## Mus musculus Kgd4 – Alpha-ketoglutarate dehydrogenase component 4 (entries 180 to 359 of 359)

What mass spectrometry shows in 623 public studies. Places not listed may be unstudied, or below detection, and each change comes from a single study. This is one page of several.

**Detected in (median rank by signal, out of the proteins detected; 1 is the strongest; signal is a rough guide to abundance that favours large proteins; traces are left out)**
bone marrow inflammatory monocytes — no. 2500 of 6700 (1 study)
round spermatids — no. 2400 of 6100 (2 studies, 1900 to 2900)
bone marrow monocytes — no. 2000 of 4100 (1 study)
ventral tegmental area — no. 1800 of 3200 (1 study)
forepaw — no. 1800 of 3500 (1 study)
thoracic aorta — no. 2800 of 7900 (1 study)
head — no. 2400 of 5800 (1 study)
prefrontal cortex — no. 2500 of 6200 (3 studies, 1400 to 3100)
testis — no. 2300 of 5200 (5 studies, 1100 to 5700)
fibroblasts — no. 2600 of 6400 (2 studies, 2000 to 3100)
spleen — no. 2800 of 7800 (8 studies, middle half 1800 to 3400)
submandibular gland — no. 2000 of 3900 (1 study)
activated B cells — no. 2800 of 7800 (2 studies, 2600 to 3100)
muscle satellite cells — no. 1700 of 2700 (1 study)
cytotoxic T cells — no. 2700 of 6600 (5 studies, 2400 to 3900)
spleen B cells — no. 2500 of 5900 (2 studies, 1700 to 3400)
preCFU-E bone marrow progenitors — no. 2200 of 4400 (1 study)
embryo head — no. 2900 of 7400 (1 study)
thymus — no. 2500 of 5700 (2 studies, 1700 to 3300)
alveolar macrophages — no. 2100 of 4000 (1 study)
muscle — no. 2000 of 3500 (2 studies, 1900 to 2100)
neural stem cells — no. 2200 of 4000 (3 studies, 1300 to 4100)
neural retina — no. 2700 of 6200 (2 studies, 1800 to 3500)
3T3-L1 adipocytes — no. 1900 of 3000 (1 study)
pericytes — no. 2500 of 5000 (1 study)
preosteoclasts — no. 2600 of 5600 (1 study)
RAW264.7 cells — no. 2500 of 5100 (4 studies, 580 to 3500)
NIH-3T3 cells — no. 2400 of 4600 (8 studies, middle half 1300 to 3200)
colon epithelium (Mus musculus with Citrobacter rodentium) — no. 2900 of 6300 (1 study)
lineage-negative bone marrow cells — no. 2300 of 4000 (1 study)
pancreatic epithelial cells — no. 2700 of 5400 (1 study)
Th17 cells — no. 2500 of 4600 (2 studies, 1800 to 3200)
small intestine — no. 2900 of 6000 (2 studies, 1500 to 4300)
sublingual gland — no. 2400 of 3900 (1 study)
visceral adipose tissue — no. 3000 of 6400 (2 studies, 2200 to 3800)
spinal cord neural stem cells — no. 2800 of 5400 (1 study)
embryonic stem cells — no. 2700 of 5000 (18 studies, middle half 2100 to 3200)
AML12 cells — no. 2500 of 4100 (3 studies, 1100 to 2500)
Hepa 1-6 cells — no. 3400 of 7800 (1 study)
activated splenocytes — no. 2800 of 5000 (1 study)
glomeruli — no. 3900 of 9700 (1 study)
forebrain — no. 2700 of 4700 (2 studies, 580 to 4800)
Hoxb8-derived neutrophils — no. 2500 of 3900 (1 study)
Ba/F3 cells — no. 3000 of 5700 (1 study)
peritoneal exudate cells — no. 2800 of 4700 (1 study)
lung tumor — no. 2800 of 5000 (2 studies, 2300 to 3400)
hippocampal graft (Homo sapiens with Mus musculus) — no. 3600 of 7600 (1 study)
alveolar type 2 cells — no. 2500 of 3700 (1 study)
preMegE bone marrow progenitors — no. 2800 of 4200 (1 study)
gastruloids — no. 3100 of 5000 (1 study)
T cells — no. 3600 of 6800 (2 studies, 3300 to 3800)
pelvis — no. 3400 of 6100 (1 study)
femur — no. 3400 of 6200 (1 study)
AML cells — no. 3300 of 5600 (1 study)
lung fibroblasts — no. 3800 of 7100 (1 study)
forearm bone — no. 3600 of 6400 (1 study)
subcutaneous adipose tissue — no. 3500 of 6200 (2 studies, 2600 to 4500)
γδT17 cells — no. 3500 of 6100 (1 study)
retinal progenitor cells — no. 3100 of 4700 (1 study)
spinal cord macrophages — no. 4100 of 8400 (1 study)
liver sinusoidal endothelial cells — no. 3700 of 6500 (1 study)
mast cells — no. 3900 of 6600 (1 study)
anterior presomitic mesoderm — no. 4400 of 7800 (1 study)
thalamus — no. 4900 of 8800 (1 study)
cardiac outflow tract — no. 4200 of 6200 (1 study)
podocytes — no. 4600 of 7400 (1 study)
somites — no. 4800 of 7800 (1 study)
B16-F10 cells — no. 4900 of 7400 (1 study)
posterior presomitic mesoderm — no. 4900 of 7400 (1 study)
primary neurons — no. 5700 of 9200 (1 study)
mammary xenograft tumor (Homo sapiens with Mus musculus) — no. 5500 of 8100 (1 study)

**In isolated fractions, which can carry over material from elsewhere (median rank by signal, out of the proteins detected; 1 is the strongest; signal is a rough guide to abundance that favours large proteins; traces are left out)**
kidney, nuclear extract — no. 60 of 7200 (1 study)
brain, peptide fraction (molecular weight cut-off filtrate) — no. 91 of 630 (1 study)
lung, nuclear extract — no. 380 of 7400 (1 study)
brown adipose tissue, mitochondria — no. 150 of 1100 (5 studies, 120 to 270)
RAW264.7 cells, phagosomes — no. 250 of 2800 (1 study)
brain, mitochondrial-derived vesicles — no. 91 of 330 (1 study)
heart, mitochondria — no. 170 of 1100 (10 studies, middle half 160 to 200)
liver, nuclear extract — no. 440 of 6500 (1 study)
striatum, synaptic mitochondria — no. 200 of 1000 (1 study)
liver, mitochondria — no. 300 of 2200 (2 studies, 6 to 600)
inferior colliculus, synaptosome-enriched P2 fraction — no. 500 of 4700 (1 study)
brain, mitochondria — no. 360 of 2400 (1 study)
frontal cortex, synaptosomes — no. 460 of 3000 (1 study)
heart, membranes — no. 520 of 3800 (2 studies, 140 to 900)
synaptosomes — no. 430 of 2300 (2 studies, 330 to 530)
cortical neuron soma, soma — no. 700 of 5800 (1 study)
brown adipocytes, mitochondria — no. 540 of 3200 (1 study)
skeletal muscle, soluble fraction — no. 540 of 3100 (1 study)
iKras PDAC cells, OOPS organic phase — no. 540 of 2600 (1 study)
hippocampus, synaptosomes — no. 810 of 5000 (3 studies, 390 to 1200)
brain, synaptoneurosomes — no. 760 of 4300 (1 study)
bone marrow, membranes — no. 1100 of 8500 (1 study)
cerebral cortex, synaptoneurosomes — no. 920 of 5500 (2 studies, 500 to 1300)
striatum, synaptosomes — no. 1200 of 7800 (1 study)
cortical neuron neurites, neurites — no. 940 of 4500 (1 study)
GT1-7 cells, mitochondria — no. 830 of 3400 (1 study)
primary hepatocytes, culture medium — no. 840 of 2900 (1 study)
cerebral cortex, synaptosomes — no. 1500 of 8100 (1 study)
liver, membranes — no. 1000 of 3500 (1 study)
small intestinal epithelial cells, membranes — no. 1600 of 6400 (1 study)

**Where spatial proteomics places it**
mitochondrion — cortical neurons, primary neurons, liver, E14TG2a cells

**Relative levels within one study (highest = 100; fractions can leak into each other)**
brown adipose tissue mitochondria 100, heart mitochondria 64, kidney mitochondria 37, liver mitochondria 5
left ventricle 100, right ventricle 70, left atrium 37, right atrium 33
kidney 100, lung 60, spleen 10, thymus 7
late 2-cell embryo 100, 4-cell embryo 92, morula 86, 8-cell embryo 83, down to blastocyst 46
skeletal muscle 100, muscle-tendon junction 74, tendon 35
kidney 100, brain 65, liver 42
heart 100, kidney 57, skeletal muscle 35, brain 27, down to spleen 7
fractions of neural stem cells: whole 100, cytosol 86, nucleus 42
fractions of 4T1 cells: motile vesicles 100, 2800 g pellet 88, blebbisomes 48, large extracellular vesicles 7

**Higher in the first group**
brain of C57BL/6J mice; 4 weeks vs 1 week of age: 2.8x (n=9)
brown adipose tissue of mice; 12 weeks high-fat diet vs chow diet, in wild type: 1.4x (n=4)
primary CD4+ T cells from mice transduced with an empty vector; CD3/CD28 activation for 24 h vs non-stimulated, empty vector: 1.5x (n=4)
primary CD4+ T cells from mice transduced with an empty vector; CD3/CD28 activation for 48 h vs non-stimulated, empty vector: 1.9x (n=4)
mouse embryonic fibroblasts and early iPSC colonies during reprogramming with Yamanaka factors; CYLD-deficient vs wild-type, day 3 of reprogramming: 2x (n=3)
mouse embryonic fibroblasts and early iPSC colonies during reprogramming with Yamanaka factors; CYLD-deficient vs wild-type, day 4 of reprogramming: 1.6x (n=3)
mouse embryonic stem cell-derived gastruloids; 48 h vs 0 h: 1.7x (n=3)
mouse embryonic stem cell-derived gastruloids; 72 h vs 0 h: 1.5x (n=3)
mouse embryonic stem cell-derived gastruloids; 96 h vs 0 h: 1.6x (n=3)
primary hepatocytes isolated from mouse liver, cultured; Lrrc58 siRNA B vs scramble siRNA: 1.6x (n=5)
mini-gut organoids grown from mouse Lgr5+ intestinal stem cells in Matrigel; differentiated enterocyte-like state (Wnt inhibition with IWP-2) vs crypt-like state (Wnt stimulation with CHIR99021): 1.6x (n=3)
mini-gut organoids grown in Matrigel from mouse Lgr5+ intestinal stem cells; differentiated (Wnt inhibition, IWP-2) vs crypt-like (Wnt stimulation, CHIR99021): 1.6x (n=3)
kidney of C57BL/6J mice; 4 weeks vs 1 week of age: 2.1x (n=10)
liver of male C57BL/6J mice; cold (5 °C) vs thermoneutral (30 °C), 3 weeks: 1.5x (n=8)
distant normal liver tissue of mice with hepatocellular carcinoma; HCC recurrence vs no recurrence: 1.9x (n=7)
cultured primary mouse mast cells; IgE and IL-4 vs untreated: 1.6x (n=4)
mouse embryonic fibroblast (MEF) cells; osmotic stress (sucrose 450 mosm/L, 24 h) vs control medium, both mock transfected: 6.5x (n=5)
oocytes isolated from mouse ovaries; postnatal day 5 vs day 2: 1.8x (n=6)
conditioned medium from ex vivo cultured perigonadal adipose tissue of adult male C57BL/6J mice; overfeeding-induced obesity vs ad libitum obesity: 2.1x (n=5)
sorted blood reticulocytes of mice; Ube2h conditional knockout (Vav1-Cre) vs wild type: 1.5x (n=3)
subcutaneous white adipose tissue of male C57BL/6J mice; cold (5 °C) vs thermoneutral (30 °C), 3 weeks: 4.9x (n=5)
triceps muscle of mice; exercise training vs sedentary: 1.6x (n=5)

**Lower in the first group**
aorta of Ldlr-deficient mice; high-fat diet vs regular chow diet, 6 months: 3.2x (n=4)
primary B cells from mouse lymph nodes; activated vs naive: 2.4x (n=3)
blastocysts from C57BL/6J female x PWK/PhJ male mice, cultured in vitro from 8-cell embryos vs full-grown oocytes of C57BL/6J female mice; blastocyst vs full-grown oocyte: 1.7x (n=2)
EpCAM+ colonic epithelial cells sorted from distal colon of C57BL/6 mice; wild-type C. rodentium-attached cells (6 dpi) vs uninfected: 1.7x (n=3)
EpCAM+ colonic epithelial cells sorted from distal colon of C57BL/6 mice; CRM12 C. rodentium-attached cells (6 dpi) vs uninfected: 1.5x (n=3)
in vitro activated cytotoxic T lymphocytes from mouse, maintained in IL-2; Usp30 knockout vs wild type, IL-2 maintained: 4.5x (n=4)
in vitro activated cytotoxic T lymphocytes from mouse, maintained in IL-2; Usp30 knockout vs wild type, both restimulated with anti-CD3 for 4.5 h: 3.5x (n=4)
in vitro activated cytotoxic T lymphocytes from mouse, maintained in IL-2; Usp30 knockout vs wild type, both restimulated with anti-CD3 for 4.5 h plus cycloheximide: 4.5x (n=4)
mouse embryonic fibroblasts and early iPSC colonies during reprogramming with Yamanaka factors; day 3 vs day 0 of reprogramming, wild-type: 2.1x (n=3)
mouse E14Tg2a embryonic stem cells; serum/LIF steady state vs 2iL ground state: 1.7x (n=3)
mouse E14Tg2a embryonic stem cells; 2iL to serum/LIF for 3 days vs 2iL: 1.7x (n=3)
mouse E14Tg2a embryonic stem cells; 2iL to serum/LIF for 7 days vs 2iL: 1.6x (n=3)
heart tissue of mice; heterozygous Chchd10 mutant knock-in vs wild type: 1.8x (n=4)
heart of young mice; cardiac-specific Cox10 knockout vs wild type: 1.4x (n=5)
Percoll-purified mitochondria from hearts of mice; Lrpprc knockout vs control at 7 weeks of age: 1.5x (n=4)
neutrophils differentiated from mouse Hoxb8 cells for 4 days vs mouse Hoxb8 cell-derived progenitors, before differentiation; day 4 neutrophils vs day 0 progenitors, control cells: 1.5x (n=3)
immortalized mouse macrophages (wild type); LPS (6 h) vs untreated: 4.4x (n=3)
immortalized mouse macrophages (wild type); LPS (24 h) vs untreated: 4.6x (n=3)
immortalized mouse macrophages with CRISPR MARCKS knockout; LPS (6 h) vs untreated, in MARCKS knockout cells: 5.3x (n=3)
immortalized mouse macrophages with CRISPR MARCKS knockout; LPS (24 h) vs untreated, in MARCKS knockout cells: 4.1x (n=3)
inguinal white adipose tissue of adult male C57BL/6J mice; high-fat diet-induced obesity vs chow-fed control: 4x (n=5)
kidney of adult mice; unilateral ureteral obstruction vs sham operation: 5.5x (n=5)
lung tissue of mice; bleomycin-induced fibrosis at day 28 vs healthy day 0: 1.7x (n=4)
mouse NIH-3T3 fibroblasts; valinomycin vs vehicle: quantified only in DMSO control (n=3)
primary hepatocytes isolated from liver of adult male C57BL/6NTac mice and 2D-cultured vs liver of adult male C57BL/6NTac mice; 24 h 2D culture of primary hepatocytes vs whole liver: 2.2x (n=8)
phagosomes isolated from RAW264.7 mouse macrophages; IFN-γ activation vs resting: 2.4x (n=3)
right ventricle of mice; Pkp2 conditional knockout vs control: 1.6x (n=5)

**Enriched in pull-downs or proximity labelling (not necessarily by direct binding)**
beta-TC3 mouse pancreatic beta cells; SMNDC1 pull-down vs control pull-down: quantified only in SMNDC1 IP (n=2)
streptavidin pull-downs of TurboID-biotinylated proteins from hippocampus-cortex of adult C57BL/6J mice expressing TurboID in neurons after 5 days of biotin in drinking water; BIN1 isoform 1-TurboID vs cytosolic TurboID proximity labeling: 3.7x (n=9)

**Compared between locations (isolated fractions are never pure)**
extracellular vesicles from mouse 4T1 breast cancer cells; MoVes vs large EVs: 11x higher (n=3)
Mus musculus brain; MDVs vs parental mitochondria, PINK1 wild-type: 3.8x higher (n=3)
Mus musculus mitochondria; kidney vs liver: 8.1x higher (n=5)
Mus musculus; kidney vs brain: 1.5x higher (n=2)
Mus musculus nuclear extract; kidney vs liver, ZT4: 6.1x higher (n=3)
Mus musculus nuclear extract; kidney vs liver, ZT7: 5.4x higher (n=3)
heart tissue of mice; left atrium vs left ventricle: 2.4x lower (n=3)
Mus musculus mitochondria; liver vs heart: 14x lower (n=5)
hepatocytes sorted by CD73 and E-cadherin from mouse liver; lobule layer 8 vs lobule layer 1: 1.8x higher (n=5)
Mus musculus; liver vs brain: 1.6x lower (n=2)
Mus musculus; lung vs kidney: 1.9x lower (n=3)
mouse neural stem cells; nucleus vs whole cell input: 2.3x lower (n=4)
heart tissue of mice; right atrium vs right ventricle: 2.2x lower (n=3)
Mus musculus; epithelial cell-enriched fraction vs whole jejunum tissue: 1.6x higher (n=9)
soleus muscle of mice, dissected into parts; tendon vs central muscle: 3.1x lower (n=4)
soleus muscle of mice, dissected into parts; tendon vs muscle-tendon junction: 2x lower (n=4)

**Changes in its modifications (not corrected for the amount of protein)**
S60 phosphorylation (Q9CQX8): mouse 3T3-L1 adipocytes differentiated in culture; dexamethasone vs untreated, both insulin-stimulated: 1.8x higher (n=4)
S60 phosphorylation (Q9CQX8): mouse 3T3-L1 adipocytes differentiated in culture; dexamethasone vs untreated, both unstimulated: 2x higher (n=4)